== Methyl phosphate ==

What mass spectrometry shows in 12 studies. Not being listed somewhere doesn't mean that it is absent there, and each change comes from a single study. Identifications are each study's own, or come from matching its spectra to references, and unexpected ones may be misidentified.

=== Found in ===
- cultured cells (Beauveria bassiana)	1 study
- larva (Duponchelia fovealis)	1 study
- larva (Duponchelia fovealis with Beauveria bassiana)	1 study
- cultured cells (Haemophilus influenzae)	1 study
- blood serum (Homo sapiens)	1 study
- A549 cells (Homo sapiens)	1 study
- embryo (Hordeum vulgare)	1 study
- cultured cells (Mortierella alpina)	1 study
- heart (Mus musculus)	1 study
- leaf (Panicum maximum)	1 study
- seed (Solanum lycopersicum with Solanum pimpinellifolium)	1 study
- cultured cells (Staphylococcus aureus)	1 study
- skeletal muscle (Sus scrofa)	1 study